**Sus scrofa RNA binding motif protein 25 (RBM25) [A0A287BQP1]**

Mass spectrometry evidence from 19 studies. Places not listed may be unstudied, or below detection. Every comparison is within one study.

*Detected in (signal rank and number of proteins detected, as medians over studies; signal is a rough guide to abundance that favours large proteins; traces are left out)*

- glomerulus: #130 of 1400 (1 study)
- endometrium: #340 of 5100 (1 study)
- pancreatic ductal organoids: #1000 of 8300 (1 study)
- granulosa cells: #1000 of 3700 (2 studies, 930 to 1100)
- anterior pituitary cells: #1300 of 6400 (1 study)
- duodenum: #980 of 3500 (1 study)
- liver: #1300 of 5600 (1 study)
- cecum: #1100 of 3500 (1 study)
- distal colon: #1100 of 3200 (1 study)
- proximal colon: #1200 of 3500 (1 study)
- jejunum: #1200 of 3500 (1 study)
- airway leukocytes: #1100 of 2400 (1 study)
- ileum: #1300 of 3300 (1 study)
- peripheral blood mononuclear cells: #1200 of 2800 (1 study)
- IPEC-J2 cells (Sus scrofa with Salmonella enterica): #1100 of 2100 (1 study)
- stomach pylorus: #1400 of 3000 (1 study)
- pancreas: #2100 of 6500 (2 studies, 1900 to 2200)
- lung: #1900 of 4600 (1 study)
- IPEC-J2 cells: #1300 of 2000 (1 study)
- lung lower lobe: #1600 of 3200 (1 study)
- lung: #2200 of 4200 (2 studies, 1300 to 3200)
- lung upper lobe: #1800 of 2900 (1 study)
- left atrium: #2700 of 5200 (1 study)
- left ventricle: #2700 of 5000 (1 study)
- right atrium: #2800 of 5200 (1 study)
- right ventricle: #2800 of 5000 (1 study)
- pituitary gland: #3600 of 6400 (1 study)

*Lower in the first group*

- 6 months vs 0 months old, large-body Lijiang pigs [longissimus dorsi muscle of large-body Lijiang pigs]: 2.1× (n=3)